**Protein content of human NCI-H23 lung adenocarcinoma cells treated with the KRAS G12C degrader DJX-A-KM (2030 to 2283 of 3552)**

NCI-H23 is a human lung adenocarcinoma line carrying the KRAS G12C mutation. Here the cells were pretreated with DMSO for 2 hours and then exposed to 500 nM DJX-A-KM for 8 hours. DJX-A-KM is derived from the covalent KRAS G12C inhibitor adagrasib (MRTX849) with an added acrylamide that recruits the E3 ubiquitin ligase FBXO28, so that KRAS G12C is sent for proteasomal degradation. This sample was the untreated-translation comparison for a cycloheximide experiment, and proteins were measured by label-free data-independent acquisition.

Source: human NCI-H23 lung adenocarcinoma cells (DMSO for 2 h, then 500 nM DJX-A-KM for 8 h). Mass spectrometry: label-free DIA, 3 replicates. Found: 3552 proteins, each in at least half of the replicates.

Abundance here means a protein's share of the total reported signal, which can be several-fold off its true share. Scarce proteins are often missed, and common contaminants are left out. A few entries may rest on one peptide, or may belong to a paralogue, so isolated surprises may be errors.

* GET4 – Golgi to ER traffic protein 4 homolog [Q7L5D6] [41 ppm]
* MRPL39 – Large ribosomal subunit protein mL39 [Q9NYK5] [41 ppm]
* TMEM205 – Transmembrane protein 205 [Q6UW68] [41 ppm]
* COMMD2 – COMM domain-containing protein 2 [Q86X83] [41 ppm]
* YTHDF1/YTHDF3 – YTH domain-containing family protein 1 [Q9BYJ9] [41 ppm]
* SCAMP2 – Secretory carrier-associated membrane protein 2 [O15127] [41 ppm]
* CUL3 – Cullin-3 [Q13618] [40 ppm]
* FN3KRP – Ketosamine-3-kinase [Q9HA64] [40 ppm]
* USP15 – Ubiquitin carboxyl-terminal hydrolase 15 [Q9Y4E8] [40 ppm]
* EXOSC9 – Exosome complex component RRP45 [Q06265] [40 ppm]
* IGBP1 – Immunoglobulin-binding protein 1 [P78318] [40 ppm]
* RAB3GAP2 – Rab3 GTPase-activating protein non-catalytic subunit [Q9H2M9] [40 ppm]
* TPM2 – Tropomyosin beta chain [P07951] [40 ppm]
* UTP6 – U3 small nucleolar RNA-associated protein 6 homolog [Q9NYH9] [40 ppm]
* EMC2 – ER membrane protein complex subunit 2 [Q15006] [40 ppm]
* ARL6IP5 – PRA1 family protein 3 [O75915] [40 ppm]
* SRSF10 – Serine/arginine-rich splicing factor 10 [O75494] [40 ppm]
* AK6 – Adenylate kinase isoenzyme 6 [Q9Y3D8] [40 ppm]
* LIG1 – DNA ligase 1 [P18858] [40 ppm]
* GNPNAT1 – Glucosamine 6-phosphate N-acetyltransferase [Q96EK6] [40 ppm]
* NFKBIE – NF-kappa-B inhibitor epsilon [O00221] [40 ppm]
* FKBP8 – Peptidyl-prolyl cis-trans isomerase FKBP8 [Q14318] [40 ppm]
* RRAS/RRAS2 – Ras-related protein R-Ras [P10301] [40 ppm]
* ARIH1 – E3 ubiquitin-protein ligase ARIH1 [Q9Y4X5] [40 ppm]
* USP9Y/USP9X – Ubiquitin carboxyl-terminal hydrolase 9Y [O00507] [40 ppm]
* SUPV3L1 – ATP-dependent RNA helicase SUPV3L1, mitochondrial [Q8IYB8] [40 ppm]
* C11orf68 – UPF0696 protein C11orf68 [Q9H3H3] [40 ppm]
* TPX2 – Targeting protein for Xklp2 [Q9ULW0] [40 ppm]
* CLIP1 – CAP-Gly domain-containing linker protein 1 [P30622] [40 ppm]
* UBXN6 – UBX domain-containing protein 6 [Q9BZV1] [40 ppm]
* PEX16 – Peroxisomal membrane protein PEX16 [Q9Y5Y5] [40 ppm]
* CCDC47 – PAT complex subunit CCDC47 [Q96A33] [40 ppm]
* PIMREG – Protein PIMREG [Q9BSJ6] [39 ppm]
* CDCA5 – Sororin [Q96FF9] [39 ppm]
* NLN – Neurolysin, mitochondrial [Q9BYT8] [39 ppm]
* ASMTL – Probable bifunctional dTTP/UTP pyrophosphatase/methyltransferase protein [O95671] [39 ppm]
* EIF2AK2 – Interferon-induced, double-stranded RNA-activated protein kinase [P19525] [39 ppm]
* CHMP2B – Charged multivesicular body protein 2b [Q9UQN3] [39 ppm]
* CASP6 – Caspase-6 [P55212] [39 ppm]
* ATP6V1C1 – V-type proton ATPase subunit C 1 [P21283] [39 ppm]
* PREB – Guanine nucleotide-exchange factor SEC12 [Q9HCU5] [39 ppm]
* LEMD2 – LEM domain-containing protein 2 [Q8NC56] [39 ppm]
* PITPNA – Phosphatidylinositol transfer protein alpha isoform [Q00169] [39 ppm]
* PSMG2 – Proteasome assembly chaperone 2 [Q969U7] [39 ppm]
* INTS13 – Integrator complex subunit 13 [Q9NVM9] [39 ppm]
* RPIA – Ribose-5-phosphate isomerase [P49247] [39 ppm]
* MNAT1 – CDK-activating kinase assembly factor MAT1 [P51948] [39 ppm]
* DHRS4/DHRS4L1 – Dehydrogenase/reductase SDR family member 4 [Q9BTZ2] [39 ppm]
* UBQLN4 – Ubiquilin-4 [Q9NRR5] [39 ppm]
* PPP1R12A – Protein phosphatase 1 regulatory subunit 12A [O14974] [39 ppm]
* BET1 – BET1 homolog [O15155] [39 ppm]
* GCSH – Glycine cleavage system H protein, mitochondrial [P23434] [39 ppm]
* SUN1 – SUN domain-containing protein 1 [O94901] [39 ppm]
* TAMM41 – Phosphatidate cytidylyltransferase, mitochondrial [Q96BW9] [39 ppm]
* RABGGTA – Geranylgeranyl transferase type-2 subunit alpha [Q92696] [39 ppm]
* ENSA/ARPP19 – Alpha-endosulfine [O43768] [39 ppm]
* PPFIBP2/PPFIBP1 – Liprin-beta-2 [Q8ND30] [39 ppm]
* CCDC43 – Coiled-coil domain-containing protein 43 [Q96MW1] [39 ppm]
* ELOF1 – Transcription elongation factor 1 homolog [P60002] [38 ppm]
* ADGRE5 – Adhesion G protein-coupled receptor E5 [P48960] [38 ppm]
* PTPN2 – Tyrosine-protein phosphatase non-receptor type 2 [P17706] [38 ppm]
* UQCRQ – Cytochrome b-c1 complex subunit 8 [O14949] [38 ppm]
* CHAF1B – Chromatin assembly factor 1 subunit B [Q13112] [38 ppm]
* MRPL15 – Large ribosomal subunit protein uL15m [Q9P015] [38 ppm]
* GSK3A – Glycogen synthase kinase-3 alpha [P49840] [38 ppm]
* GIPC1 – PDZ domain-containing protein GIPC1 [O14908] [38 ppm]
* WDR64 – WD repeat-containing protein 64 [B1ANS9] [38 ppm]
* CCDC9 – Coiled-coil domain-containing protein 9 [Q9Y3X0] [38 ppm]
* CREB1/ATF1 – Cyclic AMP-responsive element-binding protein 1 [P16220] [38 ppm]
* ACOT8 – Acyl-coenzyme A thioesterase 8 [O14734] [38 ppm]
* UTP3 – Something about silencing protein 10 [Q9NQZ2] [38 ppm]
* TMEM41B – Transmembrane protein 41B [Q5BJD5] [38 ppm]
* STXBP3 – Syntaxin-binding protein 3 [O00186] [38 ppm]
* PUS1 – Pseudouridylate synthase 1 homolog [Q9Y606] [38 ppm]
* JMJD6 – Bifunctional arginine demethylase and lysyl-hydroxylase JMJD6 [Q6NYC1] [38 ppm]
* PPT1 – Palmitoyl-protein thioesterase 1 [P50897] [38 ppm]
* STK4 – Serine/threonine-protein kinase 4 [Q13043] [38 ppm]
* POLD2 – DNA polymerase delta subunit 2 [P49005] [38 ppm]
* TRAF2 – TNF receptor-associated factor 2 [Q12933] [38 ppm]
* STRN3 – Striatin-3 [Q13033] [38 ppm]
* CHCHD6 – MICOS complex subunit MIC25 [Q9BRQ6] [38 ppm]
* TMEM11 – Transmembrane protein 11, mitochondrial [P17152] [38 ppm]
* NOC4L – Nucleolar complex protein 4 homolog [Q9BVI4] [38 ppm]
* STAMBP – STAM-binding protein [O95630] [38 ppm]
* CDCA3 – Cell division cycle-associated protein 3 [Q99618] [38 ppm]
* MPHOSPH10 – U3 small nucleolar ribonucleoprotein protein MPP10 [O00566] [38 ppm]
* LSG1 – Large subunit GTPase 1 homolog [Q9H089] [38 ppm]
* ATL3 – Atlastin-3 [Q6DD88] [38 ppm]
* MRPL38 – Large ribosomal subunit protein mL38 [Q96DV4] [38 ppm]
* QTRT1 – Queuine tRNA-ribosyltransferase catalytic subunit 1 [Q9BXR0] [38 ppm]
* CPOX – Oxygen-dependent coproporphyrinogen-III oxidase, mitochondrial [P36551] [38 ppm]
* GPATCH4 – G patch domain-containing protein 4 [Q5T3I0] [38 ppm]
* SLTM – SAFB-like transcription modulator [Q9NWH9] [38 ppm]
* PLPBP – Pyridoxal phosphate homeostasis protein [O94903] [37 ppm]
* MVD – Diphosphomevalonate decarboxylase [P53602] [37 ppm]
* PAAF1 – Proteasomal ATPase-associated factor 1 [Q9BRP4] [37 ppm]
* CRIPT – Cysteine-rich PDZ-binding protein [Q9P021] [37 ppm]
* PEA15 – Astrocytic phosphoprotein PEA-15 [Q15121] [37 ppm]
* RAB35 – Ras-related protein Rab-35 [Q15286] [37 ppm]
* ARRB1 – Beta-arrestin-1 [P49407] [37 ppm]
* SNX27 – Sorting nexin-27 [Q96L92] [37 ppm]
* PAIP2 – Polyadenylate-binding protein-interacting protein 2 [Q9BPZ3] [37 ppm]
* POLR2K – DNA-directed RNA polymerases I, II, and III subunit RPABC4 [P53803] [37 ppm]
* ARPC1A – Actin-related protein 2/3 complex subunit 1A [Q92747] [37 ppm]
* LMF2 – Lipase maturation factor 2 [Q9BU23] [37 ppm]
* DHX38 – Pre-mRNA-splicing factor ATP-dependent RNA helicase PRP16 [Q92620] [37 ppm]
* NEMF – Ribosome quality control complex subunit NEMF [O60524] [37 ppm]
* APPL1 – DCC-interacting protein 13-alpha [Q9UKG1] [37 ppm]
* RFC3 – Replication factor C subunit 3 [P40938] [37 ppm]
* ALG11 – GDP-Man:Man(3)GlcNAc(2)-PP-Dol alpha-1,2-mannosyltransferase [Q2TAA5] [37 ppm]
* ARHGAP17/ARHGAP44 – Rho GTPase-activating protein 17 [Q68EM7] [37 ppm]
* MRPL24 – Large ribosomal subunit protein uL24m [Q96A35] [37 ppm]
* HERC4 – Probable E3 ubiquitin-protein ligase HERC4 [Q5GLZ8] [37 ppm]
* CBX5 – Chromobox protein homolog 5 [P45973] [37 ppm]
* ACTR10 – Actin-related protein 10 [Q9NZ32] [37 ppm]
* PTPN12 – Tyrosine-protein phosphatase non-receptor type 12 [Q05209] [37 ppm]
* PDS5A – Sister chromatid cohesion protein PDS5 homolog A [Q29RF7] [37 ppm]
* C12orf57 – Protein C10 [Q99622] [37 ppm]
* PTP4A1 – Protein tyrosine phosphatase type IVA 1 [Q93096] [37 ppm]
* TP53BP1 – TP53-binding protein 1 [Q12888] [37 ppm]
* RPP25L – Ribonuclease P protein subunit p25-like protein [Q8N5L8] [37 ppm]
* RCL1 – RNA 3'-terminal phosphate cyclase-like protein [Q9Y2P8] [37 ppm]
* ACADM – Medium-chain specific acyl-CoA dehydrogenase, mitochondrial [P11310] [37 ppm]
* RPS6KB1 – Ribosomal protein S6 kinase beta-1 [P23443] [37 ppm]
* DDX54 – ATP-dependent RNA helicase DDX54 [Q8TDD1] [37 ppm]
* RIF1 – Telomere-associated protein RIF1 [Q5UIP0] [37 ppm]
* EXOSC3 – Exosome complex component RRP40 [Q9NQT5] [37 ppm]
* DDI2 – Protein DDI1 homolog 2 [Q5TDH0] [37 ppm]
* PPWD1 – Peptidylprolyl isomerase domain and WD repeat-containing protein 1 [Q96BP3] [37 ppm]
* DNAJC11 – DnaJ homolog subfamily C member 11 [Q9NVH1] [36 ppm]
* TES – Testin [Q9UGI8] [36 ppm]
* HDGFL2 – Hepatoma-derived growth factor-related protein 2 [Q7Z4V5] [36 ppm]
* NOL10 – Nucleolar protein 10 [Q9BSC4] [36 ppm]
* ABRAXAS2 – BRISC complex subunit Abraxas 2 [Q15018] [36 ppm]
* NUP107 – Nuclear pore complex protein Nup107 [P57740] [36 ppm]
* FAM98A – Protein FAM98A [Q8NCA5] [36 ppm]
* MMS19 – MMS19 nucleotide excision repair protein homolog [Q96T76] [36 ppm]
* FECH – Ferrochelatase, mitochondrial [P22830] [36 ppm]
* MRPL3 – Large ribosomal subunit protein uL3m [P09001] [36 ppm]
* CD47 – Leukocyte surface antigen CD47 [Q08722] [36 ppm]
* PSMB8 – Proteasome subunit beta type-8 [P28062] [36 ppm]
* DIMT1 – Dimethyladenosine transferase [Q9UNQ2] [36 ppm]
* CYP51A1 – Lanosterol 14-alpha demethylase [Q16850] [36 ppm]
* PTRH2 – Peptidyl-tRNA hydrolase 2, mitochondrial [Q9Y3E5] [36 ppm]
* HSD17B11 – Estradiol 17-beta-dehydrogenase 11 [Q8NBQ5] [36 ppm]
* DPF2 – Zinc finger protein ubi-d4 [Q92785] [36 ppm]
* CHLSN – Protein cholesin [Q9BRJ6] [36 ppm]
* SYNGR2 – Synaptogyrin-2 [O43760] [36 ppm]
* UFL1 – E3 UFM1-protein ligase 1 [O94874] [36 ppm]
* PRMT3 – Protein arginine N-methyltransferase 3 [O60678] [36 ppm]
* NDUFAF2 – NADH dehydrogenase [ubiquinone] 1 alpha subcomplex assembly factor 2 [Q8N183] [36 ppm]
* VKORC1L1 – Vitamin K epoxide reductase complex subunit 1-like protein 1 [Q8N0U8] [36 ppm]
* HEXB – Beta-hexosaminidase subunit beta [P07686] [36 ppm]
* NOP14 – Nucleolar protein 14 [P78316] [36 ppm]
* NLRP2 – NACHT, LRR and PYD domains-containing protein 2 [Q9NX02] [36 ppm]
* PSMG4 – Proteasome assembly chaperone 4 [Q5JS54] [36 ppm]
* TTLL12 – Tubulin--tyrosine ligase-like protein 12 [Q14166] [36 ppm]
* NUP85 – Nuclear pore complex protein Nup85 [Q9BW27] [36 ppm]
* WASL – Actin nucleation-promoting factor WASL [O00401] [35 ppm]
* MLF2 – Myeloid leukemia factor 2 [Q15773] [35 ppm]
* SLC25A11 – Mitochondrial 2-oxoglutarate/malate carrier protein [Q02978] [35 ppm]
* PPP4R1 – Serine/threonine-protein phosphatase 4 regulatory subunit 1 [Q8TF05] [35 ppm]
* SLC30A1 – Proton-coupled zinc antiporter SLC30A1 [Q9Y6M5] [35 ppm]
* CHAF1A – Chromatin assembly factor 1 subunit A [Q13111] [35 ppm]
* DOHH – Deoxyhypusine hydroxylase [Q9BU89] [35 ppm]
* GTF3C2 – General transcription factor 3C polypeptide 2 [Q8WUA4] [35 ppm]
* COMMD8 – COMM domain-containing protein 8 [Q9NX08] [35 ppm]
* POLE4 – DNA polymerase epsilon subunit 4 [Q9NR33] [35 ppm]
* MRPL19 – Large ribosomal subunit protein bL19m [P49406] [35 ppm]
* STK25/STK24/STK26 – Serine/threonine-protein kinase 25 [O00506] [35 ppm]
* USO1 – General vesicular transport factor p115 [O60763] [35 ppm]
* ABI2 – Abl interactor 2 [Q9NYB9] [35 ppm]
* NXF1 – Nuclear RNA export factor 1 [Q9UBU9] [35 ppm]
* METTL5 – rRNA N(6)-adenosine-methyltransferase METTL5 [Q9NRN9] [35 ppm]
* THEM6 – Protein THEM6 [Q8WUY1] [35 ppm]
* NXN – Nucleoredoxin [Q6DKJ4] [35 ppm]
* ERCC6L – DNA excision repair protein ERCC-6-like [Q2NKX8] [35 ppm]
* HEATR3 – HEAT repeat-containing protein 3 [Q7Z4Q2] [35 ppm]
* RRBP1 – Ribosome-binding protein 1 [Q9P2E9] [35 ppm]
* ANKFY1 – Rabankyrin-5 [Q9P2R3] [35 ppm]
* ERAL1 – GTPase Era, mitochondrial [O75616] [35 ppm]
* MRPL40 – Large ribosomal subunit protein mL40 [Q9NQ50] [35 ppm]
* OR5AC2 – Olfactory receptor 5AC2 [Q9NZP5] [35 ppm]
* NMD3 – 60S ribosomal export protein NMD3 [Q96D46] [35 ppm]
* ACACA – Acetyl-CoA carboxylase 1 [Q13085] [35 ppm]
* SP3 – Transcription factor Sp3 [Q02447] [35 ppm]
* ZCCHC8 – Zinc finger CCHC domain-containing protein 8 [Q6NZY4] [35 ppm]
* GATAD2A – Transcriptional repressor p66-alpha [Q86YP4] [35 ppm]
* EXOSC1 – Exosome complex component CSL4 [Q9Y3B2] [35 ppm]
* NUCB2 – Nucleobindin-2 [P80303] [35 ppm]
* MRPL49 – Large ribosomal subunit protein mL49 [Q13405] [35 ppm]
* MCCC2 – Methylcrotonoyl-CoA carboxylase beta chain, mitochondrial [Q9HCC0] [35 ppm]
* SH3PXD2A – SH3 and PX domain-containing protein 2A [Q5TCZ1] [35 ppm]
* DIS3 – Exosome complex exonuclease RRP44 [Q9Y2L1] [35 ppm]
* AARSD1 – Alanyl-tRNA editing protein Aarsd1 [Q9BTE6] [34 ppm]
* IDH3G – Isocitrate dehydrogenase [NAD] subunit gamma, mitochondrial [P51553] [34 ppm]
* NUSAP1 – Nucleolar and spindle-associated protein 1 [Q9BXS6] [34 ppm]
* NDC1 – Nucleoporin NDC1 [Q9BTX1] [34 ppm]
* ENOPH1 – Enolase-phosphatase E1 [Q9UHY7] [34 ppm]
* GIGYF2 – GRB10-interacting GYF protein 2 [Q6Y7W6] [34 ppm]
* UBE2O – (E3-independent) E2 ubiquitin-conjugating enzyme [Q9C0C9] [34 ppm]
* PPP2R1B – Serine/threonine-protein phosphatase 2A 65 kDa regulatory subunit A beta isoform [P30154] [34 ppm]
* ATP2B4 – Plasma membrane calcium-transporting ATPase 4 [P23634] [34 ppm]
* CKAP2 – Cytoskeleton-associated protein 2 [Q8WWK9] [34 ppm]
* OXSR1 – Serine/threonine-protein kinase OSR1 [O95747] [34 ppm]
* KDM1A – Lysine-specific histone demethylase 1A [O60341] [34 ppm]
* ALDH4A1 – Delta-1-pyrroline-5-carboxylate dehydrogenase, mitochondrial [P30038] [34 ppm]
* GALNT2 – Polypeptide N-acetylgalactosaminyltransferase 2 [Q10471] [34 ppm]
* SMARCD1 – SWI/SNF-related matrix-associated actin-dependent regulator of chromatin subfamily D member 1 [Q96GM5] [34 ppm]
* DNAJC19 – Mitochondrial import inner membrane translocase subunit TIM14 [Q96DA6] [34 ppm]
* RDX – Radixin [P35241] [34 ppm]
* SPDL1 – Protein Spindly [Q96EA4] [34 ppm]
* ISY1 – Pre-mRNA-splicing factor ISY1 homolog [Q9ULR0] [34 ppm]
* PDE6D – Retinal rod rhodopsin-sensitive cGMP 3',5'-cyclic phosphodiesterase subunit delta [O43924] [34 ppm]
* TMED5 – Transmembrane emp24 domain-containing protein 5 [Q9Y3A6] [34 ppm]
* OGA – Protein O-GlcNAcase [O60502] [34 ppm]
* TMED7 – Transmembrane emp24 domain-containing protein 7 [Q9Y3B3] [34 ppm]
* MSTO1 – Protein misato homolog 1 [Q9BUK6] [34 ppm]
* DAP3 – Small ribosomal subunit protein mS29 [P51398] [34 ppm]
* PYCR3 – Pyrroline-5-carboxylate reductase 3 [Q53H96] [34 ppm]
* EIF2B3 – Translation initiation factor eIF2B subunit gamma [Q9NR50] [34 ppm]
* RSL24D1 – Probable ribosome biogenesis protein RLP24 [Q9UHA3] [34 ppm]
* AK3 – GTP:AMP phosphotransferase AK3, mitochondrial [Q9UIJ7] [34 ppm]
* ARL2BP – ADP-ribosylation factor-like protein 2-binding protein [Q9Y2Y0] [34 ppm]
* UCK1/UCK2 – Uridine-cytidine kinase 1 [Q9HA47] [34 ppm]
* RIOX1 – Ribosomal oxygenase 1 [Q9H6W3] [34 ppm]
* POFUT1 – GDP-fucose protein O-fucosyltransferase 1 [Q9H488] [33 ppm]
* FLAD1 – FAD synthase [Q8NFF5] [33 ppm]
* EIF1 – Eukaryotic translation initiation factor 1 [P41567] [33 ppm]
* INCENP – Inner centromere protein [Q9NQS7] [33 ppm]
* NECAP2 – Adaptin ear-binding coat-associated protein 2 [Q9NVZ3] [33 ppm]
* TMEM33 – Transmembrane protein 33 [P57088] [33 ppm]
* TMED4 – Transmembrane emp24 domain-containing protein 4 [Q7Z7H5] [33 ppm]
* ABHD11 – sn-1-specific diacylglycerol lipase ABHD11 [Q8NFV4] [33 ppm]
* CPNE3 – Copine-3 [O75131] [33 ppm]
* AP3M1 – AP-3 complex subunit mu-1 [Q9Y2T2] [33 ppm]
* POLDIP2 – Polymerase delta-interacting protein 2 [Q9Y2S7] [33 ppm]
* CDC20 – Cell division cycle protein 20 homolog [Q12834] [33 ppm]
* CNOT3 – CCR4-NOT transcription complex subunit 3 [O75175] [33 ppm]
* STX4 – Syntaxin-4 [Q12846] [33 ppm]
* STX12 – Syntaxin-12 [Q86Y82] [33 ppm]
* PSMG1 – Proteasome assembly chaperone 1 [O95456] [33 ppm]
* MAPK3 – Mitogen-activated protein kinase 3 [P27361] [33 ppm]
* NOL9 – Polynucleotide 5'-hydroxyl-kinase NOL9 [Q5SY16] [33 ppm]
* STRIP2/STRIP1 – Striatin-interacting protein 2 [Q9ULQ0] [33 ppm]
* NUP210 – Nuclear pore membrane glycoprotein 210 [Q8TEM1] [33 ppm]
* TANC2 – Protein TANC2 [Q9HCD6] [33 ppm]
* STEAP3 – Metalloreductase STEAP3 [Q658P3] [33 ppm]
* MRPS9 – Small ribosomal subunit protein uS9m [P82933] [33 ppm]
* WFS1 – Wolframin [O76024] [33 ppm]
* GEMIN4 – Gem-associated protein 4 [P57678] [33 ppm]
* BLVRA – Biliverdin reductase A [P53004] [33 ppm]
* BABAM1 – BRISC and BRCA1-A complex member 1 [Q9NWV8] [33 ppm]
* PYCR2 – Pyrroline-5-carboxylate reductase 2 [Q96C36] [33 ppm]